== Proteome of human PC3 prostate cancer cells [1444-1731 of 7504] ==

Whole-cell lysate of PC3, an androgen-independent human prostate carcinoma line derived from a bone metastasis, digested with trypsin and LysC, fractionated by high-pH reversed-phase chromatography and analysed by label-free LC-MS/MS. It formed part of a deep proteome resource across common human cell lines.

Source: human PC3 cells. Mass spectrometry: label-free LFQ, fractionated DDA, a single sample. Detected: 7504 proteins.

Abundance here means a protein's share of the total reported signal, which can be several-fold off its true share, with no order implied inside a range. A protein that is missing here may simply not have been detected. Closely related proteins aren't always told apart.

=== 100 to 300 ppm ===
{"symbol": "AGK", "name": "Acylglycerol kinase, mitochondrial"}
{"symbol": "ASNS", "name": "Asparagine synthetase [glutamine-hydrolyzing]"}
{"symbol": "ATOX1", "name": "Copper transport protein ATOX1"}
{"symbol": "ATP5ME", "name": "ATP synthase F(0) complex subunit e, mitochondrial"}
{"symbol": "B4DL07", "name": "ATP-binding cassette sub-family D member 3"}
{"symbol": "BAG2", "name": "BAG family molecular chaperone regulator 2"}
{"symbol": "BMS1", "name": "Ribosome biogenesis protein BMS1 homolog"}
{"symbol": "BOP1", "name": "Ribosome biogenesis protein BOP1"}
{"symbol": "CDV3", "name": "Protein CDV3 homolog"}
{"symbol": "CEBPZ", "name": "CCAAT/enhancer-binding protein zeta"}
{"symbol": "CISD1", "name": "CDGSH iron-sulfur domain-containing protein 1"}
{"symbol": "COPS3", "name": "COP9 signalosome complex subunit 3"}
{"symbol": "COPZ1", "name": "Coatomer subunit zeta-1"}
{"symbol": "CTH", "name": "Cystathionine gamma-lyase"}
{"symbol": "CYC1", "name": "Cytochrome c1, heme protein, mitochondrial"}
{"symbol": "DFFA", "name": "DNA fragmentation factor subunit alpha"}
{"symbol": "EDF1", "name": "Endothelial differentiation-related factor 1"}
{"symbol": "EXOSC10", "name": "Exosome complex component 10"}
{"symbol": "GLUL", "name": "Glutamine synthetase"}
{"symbol": "GRPEL1", "name": "GrpE protein homolog 1, mitochondrial"}
{"symbol": "H2AX/H2AC1", "name": "Histone H2AX"}
{"symbol": "HDGFL2", "name": "Hepatoma-derived growth factor-related protein 2"}
{"symbol": "IDE", "name": "Insulin-degrading enzyme"}
{"symbol": "L3HYPDH", "name": "Trans-3-hydroxy-L-proline dehydratase"}
{"symbol": "LNPK", "name": "Endoplasmic reticulum junction formation protein lunapark"}
{"symbol": "LSG1", "name": "Large subunit GTPase 1 homolog"}
{"symbol": "MACROH2A2", "name": "Core histone macro-H2A.2"}
{"symbol": "METAP1", "name": "Methionine aminopeptidase 1"}
{"symbol": "NAGK", "name": "N-acetyl-D-glucosamine kinase"}
{"symbol": "NCKAP1", "name": "Nck-associated protein 1"}
{"symbol": "NCOR2", "name": "Nuclear receptor corepressor 2"}
{"symbol": "NDUFS3", "name": "NADH dehydrogenase [ubiquinone] iron-sulfur protein 3, mitochondrial"}
{"symbol": "PALM2AKAP2", "name": "PALM2 and AKAP2 fusion"}
{"symbol": "PANK4", "name": "4'-phosphopantetheine phosphatase"}
{"symbol": "PAPSS2", "name": "Bifunctional 3'-phosphoadenosine 5'-phosphosulfate synthase 2"}
{"symbol": "PDE12", "name": "2',5'-phosphodiesterase 12"}
{"symbol": "PFDN5", "name": "Prefoldin subunit 5"}
{"symbol": "PHF5A", "name": "PHD finger-like domain-containing protein 5A"}
{"symbol": "PKN2", "name": "Serine/threonine-protein kinase N2"}
{"symbol": "PKP1", "name": "Plakophilin-1"}
{"symbol": "POLR1C", "name": "DNA-directed RNA polymerases I and III subunit RPAC1"}
{"symbol": "PSMB3", "name": "Proteasome subunit beta type-3"}
{"symbol": "PSMD14", "name": "26S proteasome non-ATPase regulatory subunit 14"}
{"symbol": "PTK2", "name": "Focal adhesion kinase 1"}
{"symbol": "RAB21", "name": "Ras-related protein Rab-21"}
{"symbol": "REEP5", "name": "Receptor expression-enhancing protein 5"}
{"symbol": "RER1", "name": "Protein RER1"}
{"symbol": "RIC8A", "name": "Chaperone Ric-8A"}
{"symbol": "RRP1", "name": "Ribosomal RNA processing protein 1 homolog A"}
{"symbol": "SEC23IP", "name": "SEC23-interacting protein"}
{"symbol": "SF3A2", "name": "Splicing factor 3A subunit 2"}
{"symbol": "SH3BGRL", "name": "Adapter SH3BGRL"}
{"symbol": "SLC25A22", "name": "Mitochondrial glutamate carrier 1"}
{"symbol": "SLC2A1", "name": "Solute carrier family 2, facilitated glucose transporter member 1"}
{"symbol": "SNRPG/SNRPGP15", "name": "Small nuclear ribonucleoprotein G"}
{"symbol": "TACC1", "name": "Transforming acidic coiled-coil-containing protein 1"}
{"symbol": "THOC3", "name": "THO complex subunit 3"}
{"symbol": "TK1", "name": "Thymidine kinase, cytosolic"}
{"symbol": "TM9SF4", "name": "Transmembrane 9 superfamily member 4"}
{"symbol": "TPMT", "name": "Thiopurine S-methyltransferase"}
{"symbol": "TUBA1A", "name": "Tubulin alpha-1A chain"}
{"symbol": "U2AF1", "name": "Splicing factor U2AF 35 kDa subunit"}
{"symbol": "WDR44", "name": "WD repeat-containing protein 44"}
{"symbol": "XPO5", "name": "Exportin-5"}
{"symbol": "YES1", "name": "Tyrosine-protein kinase Yes"}
{"symbol": "YTHDF3", "name": "YTH domain-containing family protein 3"}

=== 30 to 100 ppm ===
{"gene": "ACAA1", "description": "3-ketoacyl-CoA thiolase, peroxisomal"}
{"gene": "ACAD9", "description": "Complex I assembly factor ACAD9, mitochondrial"}
{"gene": "ACADM", "description": "Medium-chain specific acyl-CoA dehydrogenase, mitochondrial"}
{"gene": "ACOX1", "description": "Peroxisomal acyl-coenzyme A oxidase 1"}
{"gene": "ACSL4", "description": "Long-chain-fatty-acid--CoA ligase 4"}
{"gene": "ACTL6A", "description": "Actin-like protein 6A"}
{"gene": "ADNP", "description": "Activity-dependent neuroprotector homeobox protein"}
{"gene": "ADPRS", "description": "ADP-ribosylhydrolase ARH3"}
{"gene": "AFG2A", "description": "ATPase family gene 2 protein homolog A"}
{"gene": "AKAP9", "description": "A-kinase anchor protein 9"}
{"gene": "ANLN", "description": "Anillin"}
{"gene": "AP2A2", "description": "AP-2 complex subunit alpha-2"}
{"gene": "ARF5", "description": "ADP-ribosylation factor 5"}
{"gene": "ARFGAP1", "description": "ADP-ribosylation factor GTPase-activating protein 1"}
{"gene": "ARHGAP5", "description": "Rho GTPase-activating protein 5"}
{"gene": "ARPC5L", "description": "Actin-related protein 2/3 complex subunit 5-like protein"}
{"gene": "ASCC3", "description": "Activating signal cointegrator 1 complex subunit 3"}
{"gene": "ATP1B1", "description": "Sodium/potassium-transporting ATPase subunit beta-1"}
{"gene": "ATP6V1E1", "description": "V-type proton ATPase subunit E 1"}
{"gene": "B3KXN9", "description": "2-aminoethanethiol dioxygenase"}
{"gene": "B4DL80", "description": "Cell division cycle protein 27 homolog"}
{"gene": "B4DUT2", "description": "Protein KRI1 homolog"}
{"gene": "B4DWS9", "description": "cDNA FLJ57640, highly similar to Serpin B5"}
{"gene": "BCCIP", "description": "BRCA2 and CDKN1A-interacting protein"}
{"gene": "BRD4", "description": "Bromodomain-containing protein 4"}
{"gene": "BROX", "description": "BRO1 domain-containing protein BROX"}
{"gene": "CAPS", "description": "Calcyphosin"}
{"gene": "CARM1", "description": "Histone-arginine methyltransferase CARM1"}
{"gene": "CC2D1A", "description": "Coiled-coil and C2 domain-containing protein 1A"}
{"gene": "CCAR1", "description": "Cell division cycle and apoptosis regulator protein 1"}
{"gene": "CDK12", "description": "Cyclin-dependent kinase 12"}
{"gene": "CDK5", "description": "Cyclin-dependent kinase 5"}
{"gene": "CERS2", "description": "Ceramide synthase 2"}
{"gene": "CHERP", "description": "Calcium homeostasis endoplasmic reticulum protein"}
{"gene": "CLPP", "description": "ATP-dependent Clp protease proteolytic subunit, mitochondrial"}
{"gene": "CNN2", "description": "Calponin-2"}
{"gene": "COLGALT1", "description": "Procollagen galactosyltransferase 1"}
{"gene": "COPS5", "description": "COP9 signalosome complex subunit 5"}
{"gene": "CRTAP", "description": "Cartilage-associated protein"}
{"gene": "CSTF1", "description": "Cleavage stimulation factor subunit 1"}
{"gene": "CTSC", "description": "Dipeptidyl peptidase 1"}
{"gene": "DAP3", "description": "Small ribosomal subunit protein mS29"}
{"gene": "DDX24", "description": "ATP-dependent RNA helicase DDX24"}
{"gene": "DERL1", "description": "Derlin-1"}
{"gene": "DHCR7", "description": "7-dehydrocholesterol reductase"}
{"gene": "DHRS7", "description": "Dehydrogenase/reductase SDR family member 7"}
{"gene": "DHX36", "description": "ATP-dependent DNA/RNA helicase DHX36"}
{"gene": "DIABLO", "description": "Diablo IAP-binding mitochondrial protein"}
{"gene": "DNAJC13", "description": "DnaJ homolog subfamily C member 13"}
{"gene": "DST", "description": "Dystonin"}
{"gene": "DTD1", "description": "D-aminoacyl-tRNA deacylase 1"}
{"gene": "DUSP3", "description": "Dual specificity protein phosphatase 3"}
{"gene": "DYNLRB1", "description": "Dynein light chain roadblock-type 1"}
{"gene": "ECI1", "description": "Enoyl-CoA delta isomerase 1, mitochondrial"}
{"gene": "EGFR", "description": "Epidermal growth factor receptor"}
{"gene": "EIF2B1", "description": "Translation initiation factor eIF2B subunit alpha"}
{"gene": "EIF2B3", "description": "Translation initiation factor eIF2B subunit gamma"}
{"gene": "EIF2B4", "description": "Translation initiation factor eIF2B subunit delta"}
{"gene": "EPS15L1", "description": "Epidermal growth factor receptor substrate 15-like 1"}
{"gene": "ERCC6L", "description": "DNA excision repair protein ERCC-6-like"}
{"gene": "ERGIC2", "description": "Endoplasmic reticulum-Golgi intermediate compartment protein 2"}
{"gene": "EXOC4", "description": "Exocyst complex component 4"}
{"gene": "FKBP2", "description": "Peptidyl-prolyl cis-trans isomerase FKBP2"}
{"gene": "FOSL1", "description": "Fos-related antigen 1"}
{"gene": "GCLC", "description": "Glutamate--cysteine ligase catalytic subunit"}
{"gene": "GIGYF2", "description": "GRB10-interacting GYF protein 2"}
{"gene": "GNL3", "description": "Guanine nucleotide-binding protein-like 3"}
{"gene": "GNPDA1", "description": "Glucosamine-6-phosphate deaminase 1"}
{"gene": "GTF2F2", "description": "General transcription factor IIF subunit 2"}
{"gene": "GTF3C1", "description": "General transcription factor 3C polypeptide 1"}
{"gene": "HADH", "description": "Hydroxyacyl-coenzyme A dehydrogenase, mitochondrial"}
{"gene": "HCCS", "description": "Holocytochrome c-type synthase"}
{"gene": "HGH1", "description": "Protein HGH1 homolog"}
{"gene": "HGS", "description": "Hepatocyte growth factor-regulated tyrosine kinase substrate"}
{"gene": "HLTF", "description": "Helicase-like transcription factor"}
{"gene": "HMGB3", "description": "High mobility group protein B3"}
{"gene": "HPGD", "description": "15-hydroxyprostaglandin dehydrogenase [NAD(+)]"}
{"gene": "HSDL2", "description": "Hydroxysteroid dehydrogenase-like protein 2"}
{"gene": "HSPA4L", "description": "Heat shock 70 kDa protein 4L"}
{"gene": "HTATSF1", "description": "17S U2 SnRNP complex component HTATSF1"}
{"gene": "IK", "description": "Protein Red"}
{"gene": "IKBIP", "description": "Inhibitor of nuclear factor kappa-B kinase-interacting protein"}
{"gene": "IL18", "description": "Interleukin-18"}
{"gene": "ILK", "description": "Scaffold protein ILK"}
{"gene": "JUP", "description": "Junction plakoglobin"}
{"gene": "KATNAL2", "description": "Katanin p60 ATPase-containing subunit A-like 2"}
{"gene": "KDM1A", "description": "Lysine-specific histone demethylase 1A"}
{"gene": "KPNA6", "description": "Importin subunit alpha-7"}
{"gene": "LCLAT1", "description": "Lysocardiolipin acyltransferase 1"}
{"gene": "LPP", "description": "Lipoma-preferred partner"}
{"gene": "LSM8", "description": "U6 snRNA-associated Sm-like protein LSm8"}
{"gene": "LUZP1", "description": "Leucine zipper protein 1"}
{"gene": "LYPLA2", "description": "Acyl-protein thioesterase 2"}
{"gene": "MAGED2", "description": "Melanoma-associated antigen D2"}
{"gene": "MAPK1IP1L", "description": "MAPK-interacting and spindle-stabilizing protein-like"}
{"gene": "MDC1", "description": "Mediator of DNA damage checkpoint protein 1"}
{"gene": "MESD", "description": "LRP chaperone MESD"}
{"gene": "METAP2", "description": "Methionine aminopeptidase 2"}
{"gene": "MMS19", "description": "MMS19 nucleotide excision repair protein homolog"}
{"gene": "MPRIP", "description": "Myosin phosphatase Rho interacting protein"}
{"gene": "MTHFD1L", "description": "Monofunctional C1-tetrahydrofolate synthase, mitochondrial"}
{"gene": "MYO1E", "description": "Unconventional myosin-Ie"}
{"gene": "NAA25", "description": "N-alpha-acetyltransferase 25, NatB auxiliary subunit"}
{"gene": "NCBP1", "description": "Nuclear cap-binding protein subunit 1"}
{"gene": "NCLN", "description": "BOS complex subunit NCLN"}
{"gene": "NDRG3", "description": "Protein NDRG3"}
{"gene": "NEDD8-MDP1", "description": "Magnesium-dependent phosphatase 1"}
{"gene": "NFS1", "description": "Cysteine desulfurase"}
{"gene": "NMD3", "description": "60S ribosomal export protein NMD3"}
{"gene": "NOL3", "description": "Nucleolar protein 3"}
{"gene": "NUCB2", "description": "Nucleobindin-2"}
{"gene": "NUP160", "description": "Nuclear pore complex protein Nup160"}
{"gene": "NUP62", "description": "Nuclear pore glycoprotein p62"}
{"gene": "OCIAD2", "description": "OCIA domain-containing protein 2"}
{"gene": "OK/KNS-cl.6", "description": "Ribosomal protein S2"}
{"gene": "PAPSS1", "description": "Bifunctional 3'-phosphoadenosine 5'-phosphosulfate synthase 1"}
{"gene": "PARVA", "description": "Alpha-parvin"}
{"gene": "PBK", "description": "Lymphokine-activated killer T-cell-originated protein kinase"}
{"gene": "PCYOX1", "description": "Prenylcysteine oxidase 1"}
{"gene": "PDIA5", "description": "Protein disulfide-isomerase A5"}
{"gene": "PELP1", "description": "Proline-, glutamic acid- and leucine-rich protein 1"}
{"gene": "PGP", "description": "Glycerol-3-phosphate phosphatase"}
{"gene": "PIN1", "description": "Peptidyl-prolyl cis-trans isomerase NIMA-interacting 1"}
{"gene": "PLOD2", "description": "Procollagen-lysine,2-oxoglutarate 5-dioxygenase 2"}
{"gene": "PLRG1", "description": "Pleiotropic regulator 1"}
{"gene": "PLS1", "description": "Plastin-1"}
{"gene": "POP1", "description": "Ribonucleases P/MRP protein subunit POP1"}
{"gene": "PPCS", "description": "Phosphopantothenate--cysteine ligase"}
{"gene": "PPFIBP1", "description": "Liprin-beta-1"}
{"gene": "PPID", "description": "Peptidyl-prolyl cis-trans isomerase D"}
{"gene": "PPP2R5E", "description": "Serine/threonine-protein phosphatase 2A 56 kDa regulatory subunit epsilon isoform"}
{"gene": "PPP6R1", "description": "Serine/threonine-protein phosphatase 6 regulatory subunit 1"}
{"gene": "PPP6R2", "description": "Serine/threonine-protein phosphatase 6 regulatory subunit 2"}
{"gene": "PRKAA1", "description": "5'-AMP-activated protein kinase catalytic subunit alpha-1"}
{"gene": "PRNP", "description": "Major prion protein"}
{"gene": "PRRC2A", "description": "Protein PRRC2A"}
{"gene": "PSIP1", "description": "PC4 and SFRS1-interacting protein"}
{"gene": "PTCD3", "description": "Small ribosomal subunit protein mS39"}
{"gene": "PTPN1", "description": "Tyrosine-protein phosphatase non-receptor type 1"}
{"gene": "PTPN12", "description": "Tyrosine-protein phosphatase non-receptor type 12"}
{"gene": "PTRHD1", "description": "Putative peptidyl-tRNA hydrolase PTRHD1"}
{"gene": "PYCR1", "description": "Pyrroline-5-carboxylate reductase 1, mitochondrial"}
{"gene": "RAB18", "description": "Ras-related protein Rab-18"}
{"gene": "RAB2A", "description": "Ras-related protein Rab-2A"}
{"gene": "RAB5C", "description": "Ras-related protein Rab-5C"}
{"gene": "RAC2", "description": "Ras-related C3 botulinum toxin substrate 2"}
{"gene": "RAI14", "description": "Ankycorbin"}
{"gene": "RAP1GDS1", "description": "Rap1 GTPase-GDP dissociation stimulator 1"}
{"gene": "RBM10", "description": "RNA-binding protein 10"}
{"gene": "RBM28", "description": "RNA-binding protein 28"}
{"gene": "REXO2", "description": "Oligoribonuclease, mitochondrial"}
{"gene": "RMC1", "description": "Regulator of MON1-CCZ1 complex"}
{"gene": "RNMT", "description": "mRNA cap guanine-N(7) methyltransferase"}
{"gene": "RO60", "description": "RNA-binding protein RO60"}
{"gene": "ROCK1", "description": "Rho-associated protein kinase 1"}
{"gene": "RPA2", "description": "Replication protein A 32 kDa subunit"}
{"gene": "RPA3", "description": "Replication protein A 14 kDa subunit"}
{"gene": "RPLP1", "description": "Large ribosomal subunit protein P1"}
{"gene": "RPRD1B", "description": "Regulation of nuclear pre-mRNA domain-containing protein 1B"}
{"gene": "RTF1", "description": "RNA polymerase-associated protein RTF1 homolog"}
{"gene": "SCCPDH", "description": "Saccharopine dehydrogenase-like oxidoreductase"}
{"gene": "SCFD1", "description": "Sec1 family domain-containing protein 1"}
{"gene": "SF1", "description": "Splicing factor 1"}
{"gene": "SH3GL1", "description": "Endophilin-A2"}
{"gene": "SLC16A1", "description": "Monocarboxylate transporter 1"}
{"gene": "SLK", "description": "STE20-like serine/threonine-protein kinase"}
{"gene": "SLTM", "description": "SAFB-like transcription modulator"}
{"gene": "SMARCA1", "description": "SWI/SNF-related matrix-associated actin-dependent regulator of chromatin subfamily A member 1"}
{"gene": "SNRPC", "description": "U1 small nuclear ribonucleoprotein C"}
{"gene": "SNRPF", "description": "Small nuclear ribonucleoprotein F"}
{"gene": "SNX3", "description": "Sorting nexin-3"}
{"gene": "SPATS2L", "description": "SPATS2-like protein"}
{"gene": "SRCAP", "description": "Helicase SRCAP"}
{"gene": "SRPK1", "description": "SRSF protein kinase 1"}
{"gene": "SRSF10", "description": "Serine/arginine-rich splicing factor 10"}
{"gene": "SRSF5", "description": "Serine/arginine-rich splicing factor 5"}
{"gene": "STOML2", "description": "Stomatin-like protein 2, mitochondrial"}
{"gene": "STT3B", "description": "Dolichyl-diphosphooligosaccharide--protein glycosyltransferase subunit STT3B"}
{"gene": "SUMO1", "description": "Small ubiquitin-related modifier 1"}
{"gene": "SUN1", "description": "SUN domain-containing protein 1"}
{"gene": "SUPT5H", "description": "Transcription elongation factor SPT5"}
{"gene": "SWAP70", "description": "Switch-associated protein 70"}
{"gene": "SYNE2", "description": "Nesprin-2"}
{"gene": "TARDBP", "description": "TAR DNA-binding protein 43"}
{"gene": "TARS2", "description": "Threonine--tRNA ligase, mitochondrial"}
{"gene": "THOC2", "description": "THO complex subunit 2"}
{"gene": "TIMM9", "description": "Mitochondrial import inner membrane translocase subunit Tim9"}
{"gene": "TIPRL", "description": "TIP41-like protein"}
{"gene": "TMED2", "description": "Transmembrane emp24 domain-containing protein 2"}
{"gene": "TMED5", "description": "Transmembrane emp24 domain-containing protein 5"}
{"gene": "TMEM205", "description": "Transmembrane protein 205"}
{"gene": "TOMM22", "description": "Mitochondrial import receptor subunit TOM22 homolog"}
{"gene": "TOMM40", "description": "Mitochondrial import receptor subunit TOM40 homolog"}
{"gene": "TPP1", "description": "Tripeptidyl-peptidase 1"}
{"gene": "TPX2", "description": "Targeting protein for Xklp2"}
{"gene": "TRAM1", "description": "Translocating chain-associated membrane protein 1"}
{"gene": "TRIM47", "description": "E3 ubiquitin-protein ligase TRIM47"}
{"gene": "TRIP13", "description": "Pachytene checkpoint protein 2 homolog"}
{"gene": "TRMT1", "description": "tRNA (guanine(26)-N(2))-dimethyltransferase"}
{"gene": "TSFM", "description": "Elongation factor Ts, mitochondrial"}
{"gene": "TTLL12", "description": "Tubulin--tyrosine ligase-like protein 12"}
{"gene": "TUBA1C", "description": "Tubulin alpha-1C chain"}
{"gene": "TUBA4A", "description": "Tubulin alpha-4A chain"}
{"gene": "UBE2D3", "description": "Ubiquitin-conjugating enzyme E2 D3"}
{"gene": "UBE3C", "description": "Ubiquitin-protein ligase E3C"}
{"gene": "UBR5", "description": "E3 ubiquitin-protein ligase UBR5"}
{"gene": "UHRF1", "description": "E3 ubiquitin-protein ligase UHRF1"}
{"gene": "UPP1", "description": "Uridine phosphorylase 1"}
{"gene": "UQCRH/UQCRHL", "description": "Cytochrome b-c1 complex subunit 6, mitochondrial"}
{"gene": "USP10", "description": "Ubiquitin carboxyl-terminal hydrolase 10"}
{"gene": "UTP14A", "description": "U3 small nucleolar RNA-associated protein 14 homolog A"}
{"gene": "VCPIP1", "description": "Deubiquitinating protein VCPIP1"}
{"gene": "VTA1", "description": "Vacuolar protein sorting-associated protein VTA1 homolog"}
{"gene": "WASHC2A", "description": "WASH complex subunit 2A"}
{"gene": "WDR12", "description": "Ribosome biogenesis protein WDR12"}
{"gene": "WDR18", "description": "WD repeat-containing protein 18"}
{"gene": "WDR3", "description": "WD repeat-containing protein 3"}
{"gene": "WDR36", "description": "WD repeat-containing protein 36"}
{"gene": "WDR77", "description": "Methylosome protein WDR77"}
{"gene": "XPNPEP1", "description": "Xaa-Pro aminopeptidase 1"}
{"gene": "ZC3H15", "description": "Zinc finger CCCH domain-containing protein 15"}
{"gene": "ZNF326", "description": "DBIRD complex subunit ZNF326"}